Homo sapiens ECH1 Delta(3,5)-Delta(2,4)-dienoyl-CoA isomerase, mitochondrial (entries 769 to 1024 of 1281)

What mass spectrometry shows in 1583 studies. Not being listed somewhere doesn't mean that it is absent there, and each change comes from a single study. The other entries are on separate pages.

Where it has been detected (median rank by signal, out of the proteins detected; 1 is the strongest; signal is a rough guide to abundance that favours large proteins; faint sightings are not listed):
SW1463 cells [rank 2000 of 8600 (1 study)]
uterine fluid [rank 1100 of 2400 (1 study)]
cultured breast cell line [rank 1800 of 6900 (1 study)]
SUIT-2 cells [rank 1000 of 2300 (2 studies, 1000 to 1100)]
SQ20B cells [rank 1200 of 3200 (1 study)]
cardiac fibroblasts [rank 1200 of 3200 (2 studies, 920 to 1600)]
OKF6/TERT1 cells [rank 1400 of 4100 (1 study)]
A-498 cells [rank 1900 of 7400 (1 study)]
blood neutrophils [rank 1300 of 3500 (10 studies, middle half 900 to 1400)]
MO3.13 cells [rank 950 of 1800 (4 studies, 840 to 1100)]
carotid atherosclerotic plaque [rank 1200 of 3000 (2 studies, 1000 to 1400)]
SCC61 cells [rank 1300 of 3300 (1 study)]
metastatic tumor [rank 1000 of 2100 (1 study)]
HFFF-TERT fibroblasts [rank 1900 of 6900 (2 studies, 1400 to 2400)]
GAMG cells [rank 1900 of 7000 (2 studies, 1800 to 2000)]
ocular surface [rank 920 of 1600 (1 study)]
LN-18 cells [rank 1100 of 2300 (1 study)]
myoblasts (Homo sapiens with Zika virus) [rank 1300 of 3300 (1 study)]
semen [rank 1000 of 1800 (1 study)]
HLE-B3 cells [rank 1600 of 4600 (1 study)]
gastric tumor stroma [rank 940 of 1500 (1 study)]
SK-N-BE(2) cells [rank 1900 of 6600 (2 studies, 1300 to 2500)]
HFFF-TERT fibroblasts (Homo sapiens with Vaccinia virus) [rank 2000 of 6900 (2 studies, 1400 to 2600)]
stratum corneum [rank 1400 of 3500 (1 study)]
RPE1 cells [rank 1500 of 3700 (4 studies, 750 to 2100)]
OMM2.5 cells [rank 1400 of 3400 (1 study)]
bone marrow mesenchymal progenitor cells [rank 1400 of 3500 (1 study)]
SUIT-2.028 cells [rank 1000 of 1700 (1 study)]
trophoblast stem cells [rank 1800 of 5200 (2 studies, 1500 to 2000)]
BeWo b30 cells [rank 1600 of 4000 (1 study)]
A1847 cells [rank 1600 of 4400 (1 study)]
spleen [rank 1400 of 3200 (1 study)]
QBI-293 cells [rank 2100 of 7000 (1 study)]
A431/CCKBR cells [rank 1500 of 3500 (1 study)]
HBEC3-KT cells [rank 1700 of 4600 (1 study)]
1321N1 cells [rank 2600 of 11000 (1 study)]
hTERT RPE-1 cells [rank 2200 of 7800 (2 studies, 2100 to 2400)]
BJ fibroblasts [rank 1300 of 2500 (1 study)]
OCI-Ly1 cells [rank 2300 of 7900 (1 study)]
sputum [rank 1200 of 2200 (2 studies)]
SK-HEP-1 cells [rank 1600 of 3600 (1 study)]
breast cell lines [rank 1300 of 2300 (1 study)]
OV81.2 cells [rank 2200 of 7200 (1 study)]
glioma stem cells [rank 2200 of 7000 (3 studies, 930 to 2200)]
143B cells [rank 1700 of 4500 (1 study)]
HT-1080 cells [rank 1800 of 5000 (5 studies, 1100 to 2100)]
outer annulus fibrosus [rank 1000 of 1500 (1 study)]
HD-MB03 cells [rank 1700 of 4300 (2 studies, 1300 to 2100)]
MRC-5 cells [rank 2000 of 5900 (1 study)]
HPNE cells [rank 1800 of 4900 (1 study)]
hESC-derived organoids [rank 2200 of 7200 (1 study)]
glioblastoma stem cells [rank 1500 of 2900 (2 studies, 710 to 2200)]
HFF cells infected with parasites (Toxoplasma gondii with Homo sapiens) [rank 1700 of 4000 (1 study)]
MRC-5 cells (Homo sapiens with Simian adenovirus Y25 with Severe acute respiratory syndrome coronavirus 2) [rank 2100 of 5900 (1 study)]
NLF cells [rank 1600 of 3600 (1 study)]
gingival crevicular fluid (Homo sapiens with microbial community) [rank 1400 of 2500 (1 study)]
IMR-90 cells [rank 2400 of 7500 (1 study)]
786-O cells [rank 1100 of 1600 (1 study)]
2102Ep cells [rank 1600 of 3200 (1 study)]
blood [rank 1600 of 3400 (1 study)]
fibroblasts (Homo sapiens with Murine respirovirus) [rank 2400 of 7300 (1 study)]
Patu-T cells [rank 1500 of 2800 (1 study)]
temporal cortex [rank 2000 of 4800 (2 studies, 1500 to 2500)]
BJ-5ta cells [rank 2300 of 6400 (1 study)]
EA.hy926 cells [rank 2600 of 7900 (2 studies, 2200 to 3000)]
bronchial epithelial cells (Homo sapiens with Severe acute respiratory syndrome-related coronavirus) [rank 2200 of 5400 (1 study)]
BxPC-3 cells [rank 1700 of 3300 (3 studies, 1400 to 1700)]
cholangiocytes [rank 2600 of 7500 (1 study)]
SNU-423 cells [rank 2400 of 6600 (1 study)]
AC16 cells (Homo sapiens with Severe acute respiratory syndrome coronavirus 2) [rank 2000 of 4400 (1 study)]
ABC-1 cells [rank 1700 of 3300 (1 study)]
BT40 cells [rank 2100 of 4600 (1 study)]
urine [rank 1400 of 2300 (1 study)]
bronchial epithelial cells (Homo sapiens with Severe acute respiratory syndrome coronavirus 2) [rank 2200 of 5400 (1 study)]
foreskin fibroblasts [rank 1700 of 3000 (3 studies, 1400 to 4600)]
LX-2 cells [rank 2700 of 7300 (2 studies, 1700 to 3800)]
bone marrow stromal stem cells [rank 1900 of 3700 (1 study)]
Tig120 fibroblasts [rank 1900 of 3500 (1 study)]
ERα-CALUX cells [rank 2400 of 4700 (1 study)]
HEK293T cells (Homo sapiens with Severe acute respiratory syndrome coronavirus 2) [rank 2600 of 5200 (1 study)]
pheochromocytoma cells [rank 2200 of 3600 (1 study)]
LM2 cells [rank 3100 of 7400 (1 study)]
HCT-15 cells [rank 2800 of 5900 (2 studies, 2000 to 3600)]
ECRF24 cells [rank 2100 of 3300 (1 study)]
TIG-3 cells [rank 3000 of 6700 (1 study)]
JeKo-1 cells [rank 2700 of 5500 (1 study)]
SK-N-BE(2) cells (Homo sapiens with Human alphaherpesvirus 3) [rank 2800 of 5600 (1 study)]
adipose-derived stem cells [rank 2100 of 3100 (1 study)]
embryoid bodies [rank 3300 of 7200 (1 study)]
HaCaT cells (Homo sapiens with Human alphaherpesvirus 1) [rank 3200 of 5800 (1 study)]
1BR3-hTERT cells [rank 3700 of 7400 (1 study)]
aortic smooth muscle cells [rank 3200 of 5300 (1 study)]
NCI-H1975 cells [rank 5300 of 7900 (1 study)]

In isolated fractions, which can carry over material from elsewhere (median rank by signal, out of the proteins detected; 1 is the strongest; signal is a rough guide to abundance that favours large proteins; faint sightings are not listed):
liver, mitochondria [rank 4 of 480 (1 study)]
LNCaP cells, extracellular vesicles [rank 55 of 3800 (1 study)]
liver, low-speed pellet [rank 64 of 3600 (1 study)]
K562 cells, mitochondria soluble fraction [rank 52 of 2200 (1 study)]
SH-SY5Y cells, mitochondria [rank 94 of 3000 (1 study)]
left ventricle, extracellular matrix [rank 24 of 190 (1 study)]
SH-SY5Y cells, cell surface [rank 91 of 2300 (1 study)]
T47D cells, mitochondria [rank 89 of 2100 (1 study)]
myeloma plasma cells, cell surface [rank 92 of 2000 (1 study)]
MCF-12F cells, mitochondria [rank 100 of 2100 (1 study)]
pancreatic cancer cell lines, cell surface [rank 150 of 3600 (1 study)]
liver, microsomes [rank 160 of 3800 (1 study)]
RPMI 8226 cells, cell surface [rank 150 of 2900 (2 studies, 110 to 180)]
adipocytes, mitochondria [rank 120 of 2000 (1 study)]
MCF7 cells, membrane and organelle fraction [rank 120 of 1800 (1 study)]
activated naive B cells, membranes [rank 51 of 290 (1 study)]
MDS-L cells, nucleus [rank 150 of 2400 (1 study)]
HEK293T cells, mitochondria [rank 160 of 2800 (3 studies, 130 to 250)]
BV-173 cells, cell surface [rank 160 of 2500 (1 study)]
glomerulus, cellular fraction [rank 150 of 2300 (1 study)]
HEK293F cells, microsomes [rank 190 of 3500 (1 study)]
liver, RIPA-insoluble fraction [rank 130 of 1600 (1 study)]
L363 cells, cell surface [rank 180 of 3000 (1 study)]
hippocampus, lysis buffer extract [rank 220 of 4300 (1 study)]
MDA-MB-231 cells, mitochondria [rank 160 of 2100 (1 study)]
skeletal muscle, mitochondria-enriched fraction [rank 120 of 1100 (1 study)]
MDA-MB-231 cells, membranes [rank 250 of 4300 (1 study)]
TOM-1 cells, cell surface [rank 190 of 2300 (1 study)]
activated naive B cells, organelles [rank 88 of 470 (1 study)]
liver, RIPA-soluble fraction [rank 200 of 2200 (1 study)]
glioblastoma cells, mitochondria-associated membranes [rank 370 of 7500 (1 study)]
THP-1 cells, culture medium [rank 190 of 2000 (1 study)]
kidney tubulointerstitium, cellular fraction [rank 200 of 2000 (1 study)]
U2OS cells, mitochondria [rank 210 of 2100 (1 study)]
CD138+ myeloma plasma cells, cell surface [rank 100 of 510 (1 study)]
MCF7 cells, nucleus [rank 140 of 980 (1 study)]
retina, lysis buffer extract [rank 320 of 4400 (1 study)]
apoptotic bodies, extracellular vesicles [rank 230 of 2200 (1 study)]
liver, S9 fraction [rank 140 of 850 (1 study)]
bone marrow, extracellular vesicles [rank 150 of 950 (1 study)]
HEK293 cells, mitochondria [rank 260 of 2900 (7 studies, 81 to 420)]
induced pluripotent stem cells, mitochondria-enriched membranes [rank 290 of 3300 (1 study)]
retina, RIPA buffer extract [rank 340 of 4600 (1 study)]
substantia nigra, synaptosomes [rank 170 of 1100 (1 study)]
HAP1 cells, mitochondria [rank 280 of 2700 (1 study)]
Brodmann area 39 cortex, sarkosyl-insoluble fraction [rank 190 of 1200 (1 study)]
HEK293 cells, nucleus [rank 190 of 1200 (1 study)]
kidney organoids, cellular fraction [rank 370 of 4100 (1 study)]
PC-3 cells, extracellular vesicles [rank 350 of 3600 (1 study)]
HCT116 cells, mitochondria [rank 190 of 1000 (1 study)]
EBV B lymphoblastoid cells, cell surface [rank 320 of 2700 (1 study)]
Huh7 cells, cytoplasm [rank 470 of 5700 (1 study)]
PC-3 cells, membranes [rank 420 of 4600 (1 study)]
HEK293F cells, cytoplasm [rank 480 of 5700 (1 study)]
SUP-B15 cells, cell surface [rank 300 of 2300 (1 study)]
NCCIT cells, membranes [rank 370 of 3400 (1 study)]
AMO-1 cells, cell surface [rank 330 of 2600 (3 studies, 160 to 510)]
white matter, extracellular vesicles [rank 380 of 3500 (1 study)]
SiHa cells, cytoplasm [rank 300 of 2200 (1 study)]
pancreatic cancer cell lines, nucleus [rank 340 of 2800 (1 study)]
KM12L4a cells, culture medium [rank 340 of 2700 (1 study)]
lung, soluble fraction [rank 320 of 2300 (1 study)]
MCF-7 cells, culture medium [rank 160 of 580 (1 study)]
SH-SY5Y cells, extracellular neuromelanin-like granules [rank 300 of 1900 (1 study)]
iPSC-derived motor neurons, synaptosomes [rank 400 of 3300 (1 study)]
HEK293 cells, soluble fraction [rank 460 of 4300 (1 study)]
gastric mucus, mucus [rank 230 of 970 (1 study)]
PANC-1 cells, culture medium [rank 270 of 1400 (2 studies, 270 to 280)]
Jurkat cells, extracellular vesicles [rank 510 of 4600 (1 study)]
DiFi cells, supermeres [rank 250 of 1100 (2 studies, 88 to 410)]
SEM cells, cell surface [rank 370 of 2400 (1 study)]
pancreatic cancer cell lines, culture medium [rank 410 of 2900 (2 studies, 270 to 560)]
RS4;11 cells, cell surface [rank 400 of 2600 (1 study)]
HepG2 cells, mitochondria [rank 320 of 1700 (1 study)]
PLB-985 cells, extracellular vesicles (Homo sapiens with Aspergillus fumigatus) [rank 310 of 1500 (1 study)]
REH cells, cell surface [rank 380 of 2300 (1 study)]
HCT116 cells, nucleus [rank 490 of 3700 (2 studies, 370 to 600)]
C-33 A cells, cytoplasm [rank 390 of 2300 (1 study)]
primary hepatocytes, culture medium [rank 240 of 870 (1 study)]
HEK293T cells, gel filtration complex fractions [rank 330 of 1500 (1 study)]
retinal pigment epithelium, mitochondria-enriched fraction [rank 540 of 4100 (1 study)]
angular gyrus, sarkosyl-insoluble fraction [rank 740 of 7500 (1 study)]
OMM2.5 cells, extracellular vesicles [rank 350 of 1600 (1 study)]
PLB-985 cells, extracellular vesicles [rank 340 of 1500 (1 study)]
skin, amyloid fibril extract [rank 380 of 1900 (1 study)]
3D bone model, culture medium [rank 440 of 2300 (1 study)]
bronchial epithelial cells, mucus [rank 580 of 4000 (1 study)]
SK-BR-3 cells, membranes [rank 460 of 2500 (1 study)]
keratinocytes, culture medium [rank 320 of 1200 (1 study)]
BxPC-3 cells, culture medium [rank 480 of 2600 (1 study)]
HD-MB03 cells, nucleus [rank 450 of 2200 (1 study)]
HEK293 cells, nucleoplasm [rank 590 of 3700 (2 studies, 570 to 610)]
cerebral cortex, synaptoneurosomes [rank 710 of 5400 (1 study)]
MM.1S cells, cell surface [rank 520 of 2900 (1 study)]
MOLM-13 cells, mitochondria [rank 450 of 2100 (1 study)]
lung cancer cell lines, culture medium [rank 630 of 4100 (1 study)]
HEK293 cells, exported nanoparticle-condensate complexes [rank 490 of 2500 (1 study)]
Caco-2 cells, membranes [rank 500 of 2600 (1 study)]
cancer-associated fibroblasts, culture medium [rank 630 of 4100 (1 study)]
iPSC-derived astrocytes, culture medium [rank 560 of 3100 (1 study)]
fibroblasts, mitochondria [rank 490 of 2300 (1 study)]
K562 cells, NP-40-soluble fraction [rank 760 of 5400 (1 study)]
K562 cells, mitochondria insoluble fraction [rank 540 of 2700 (1 study)]
kidney organoids, extracellular matrix [rank 620 of 3500 (1 study)]
SW480 cells, culture medium [rank 750 of 5100 (1 study)]
BEAS-2B cells, cytoplasm [rank 650 of 3800 (1 study)]
substantia nigra, neuromelanin granules [rank 440 of 1800 (1 study)]
COLO 205 cells, culture medium [rank 500 of 2200 (1 study)]
MDA-MB-231 cells, nucleus [rank 750 of 4600 (1 study)]
angular gyrus, Sarkosyl-soluble fraction [rank 710 of 4000 (1 study)]
adipocytes, culture medium [rank 440 of 1600 (1 study)]
KG-1a cells, SMA-resistant membranes [rank 580 of 2700 (1 study)]
KOPN-8 cells, cell surface [rank 530 of 2100 (1 study)]
umbilical vein endothelial cells, mitochondria [rank 630 of 2900 (1 study)]
HBEC34-KT cells, culture medium [rank 840 of 5000 (1 study)]
BEL-1 cells, cell surface [rank 570 of 2300 (1 study)]
hippocampus, RIPA buffer extract [rank 780 of 4200 (1 study)]
umbilical vein endothelial cells, mitochondria (Homo sapiens with Acinetobacter baumannii) [rank 640 of 2600 (1 study)]
colorectal cancer cell lines, culture medium [rank 810 of 4100 (1 study)]
engineered vascular tissue, soluble extract [rank 1100 of 8100 (1 study)]
HCT116 cells, cytoplasm [rank 730 of 3200 (1 study)]
16HBE14o- cells, microvesicles [rank 790 of 3800 (1 study)]
BEAS-2B cells, nucleus [rank 770 of 3600 (1 study)]
fibroblasts, mitochondria-enriched membranes [rank 720 of 3100 (1 study)]
nasal epithelial cells, mucus [rank 830 of 4000 (1 study)]
MIA PaCa-2 cells, soluble fraction [rank 590 of 2000 (1 study)]
virions (Zaire ebolavirus with Homo sapiens) [rank 770 of 3300 (1 study)]
metastatic melanoma tissue, extracellular vesicles [rank 1000 of 6000 (1 study)]
BLaER1 cells, chromatin [rank 940 of 4800 (1 study)]
H1299 cells, nuclear inclusions [rank 820 of 3300 (1 study)]
ARH-77 cells, cell surface [rank 710 of 2500 (1 study)]
HCT116 cells, membranes [rank 930 of 3800 (1 study)]
U2OS cells, mitochondrial membranes [rank 930 of 3600 (1 study)]
pancreatic ductal adenocarcinoma cells, secretome [rank 870 of 3100 (1 study)]
U2OS cells, mitochondria-enriched membranes [rank 990 of 3900 (1 study)]
LS1034 cells, culture medium [rank 1200 of 5700 (1 study)]
LAPC-4 cells, extracellular vesicles [rank 1200 of 5600 (1 study)]
fibroblasts, organelles [rank 1300 of 6700 (1 study)]
brain white matter, myelin [rank 1100 of 4600 (1 study)]
foreskin fibroblasts, cytoplasm [rank 1300 of 5900 (1 study)]
IMR-90 cells, soluble fraction [rank 1400 of 7100 (1 study)]
plasma cells, cell surface [rank 1000 of 3500 (1 study)]
fibroblasts, organelles (Homo sapiens with Murine respirovirus) [rank 1500 of 6700 (1 study)]
A549 cells, early endosomes (Homo sapiens with Influenza A virus) [rank 1600 of 7400 (1 study)]
neuroblastoma xenograft, plasma membrane [rank 1200 of 4400 (1 study)]
MDA-MB-231 cells, cytosol [rank 1200 of 4200 (1 study)]
Huh7 cells, nucleus [rank 1200 of 4200 (1 study)]
spinal cord, synaptoneurosomes [rank 1400 of 5500 (1 study)]
A549 cells, late endosomes (Homo sapiens with Influenza A virus) [rank 1700 of 7200 (1 study)]
fibroblasts, nucleus [rank 1900 of 6600 (1 study)]

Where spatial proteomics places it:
mitochondrion [Flp-In 293 cells, MRC-5 cells, HFFF2 cells, fibroblasts, U2OS cells, liver, HEK293 cells, SGBS adipocytes, THP-1 cells, iPSC-CMs, A549 cells]

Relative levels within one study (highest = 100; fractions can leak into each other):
biliary tract cancer cell lines 100, prostate cancer cell lines 59, ovary cancer cell lines 59, liver cancer cell lines 51, down to pleura cancer cell lines 13
HCC1569 cells 100, HCC70 cells 85, SK-BR-3 cells 69, MCF7 cells 63, down to BT-549 cells 29
HCC1419 cells 100, MDA-MB-157 cells 90, T47D cells 52, MCF7 cells 51, down to SUM149PT cells 29
HCC1599 cells 100, MDA-MB-468 cells 61, HCC2157 cells 55, HCC1937 cells 48, down to MDA-MB-453 cells 23
hepatocytes 100, Kupffer cells 20, liver sinusoidal endothelial cells 3, hepatic stellate cells 3
induced pluripotent stem cells 100, embryoid bodies 86, foreskin fibroblasts 51
HT-29 cells 100, induced pluripotent stem cells 50, RKO cells 32
Caki-2 cells 100, ACHN cells 21, Caki-1 cells 15, ECRF24 cells 4, down to A-498 cells 4
BV-173 cells cell surface 100, TOM-1 cells cell surface 63, EBV B lymphoblastoid cells cell surface 35, SUP-B15 cells cell surface 34, down to BEL-1 cells cell surface 14
MM1 cells 100, THP-1 cells 77, MOLM-13 cells 67, MV4-11 cells 61, down to OCI-AML5 cells 18
A375 cells 100, SK-MEL-3 cells 68, RPMI-7951 cells 61, SK-MEL-1 cells 42, down to SH-4 cells 32
COG-LL-394h cells 100, Kasumi-10 cells 81, P12-ICHIKAWA cells 75, COG-LL-355h cells 72, down to MHH-CALL-2 cells 25